Glycine max LOC100805080 – Protein HEAT INTOLERANT 4-like [I1K4P5]

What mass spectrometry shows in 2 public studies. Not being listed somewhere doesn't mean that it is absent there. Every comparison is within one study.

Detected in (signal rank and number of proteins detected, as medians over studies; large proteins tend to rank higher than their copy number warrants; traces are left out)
root  rank 3200 of 5500 (1 study)
leaf  rank 4500 of 7200 (1 study)

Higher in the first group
flooding (2 days) vs non-flooded, in wild type [roots including hypocotyl of 4-day-old soybean seedlings, cultivar Enrei]: 1.8× (n=3)